**SDT – Spermidine sinapoyl-CoA acyltransferase, Arabidopsis thaliana**

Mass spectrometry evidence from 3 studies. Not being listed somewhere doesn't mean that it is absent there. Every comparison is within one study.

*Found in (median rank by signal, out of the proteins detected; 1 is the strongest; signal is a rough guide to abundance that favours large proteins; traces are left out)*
- seed  rank 1300 of 7800 (1 study)
- dry seed  rank 1900 of 2800 (1 study)

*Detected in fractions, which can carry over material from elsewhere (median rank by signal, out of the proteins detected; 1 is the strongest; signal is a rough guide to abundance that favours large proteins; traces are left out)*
- seed, monosomes  rank 1600 of 5900 (1 study)

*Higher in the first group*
- seeds of Arabidopsis thaliana accession Cvi-0 vs seeds of Arabidopsis thaliana accession Col-0; Cvi-0 vs Col-0, imbibed seeds, monosomal fraction: 6.2× (n=3)
- seeds of Arabidopsis thaliana accession Cvi-0 vs seeds of Arabidopsis thaliana accession Col-0; Cvi-0 vs Col-0, imbibed seeds, polysomal fraction: 4.2× (n=3)

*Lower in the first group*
- dry seeds of Arabidopsis thaliana; YFP-AFP2 overexpression vs Col-0 wild type: 4.9× (n=3)